TG 10:0_12:0_14:0

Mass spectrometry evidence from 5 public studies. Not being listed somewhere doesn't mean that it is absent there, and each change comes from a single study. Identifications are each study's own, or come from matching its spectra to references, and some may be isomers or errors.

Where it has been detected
  skeletal muscle (Danio rerio)  1 study
  intestinal lumen (Homo sapiens)  1 study
  stool (Homo sapiens)  1 study
  blood (Homo sapiens)  1 study
  white adipose tissue (Homo sapiens)  1 study
  ear skin (Mus musculus)  1 study
  white adipose tissue (Mus musculus)  1 study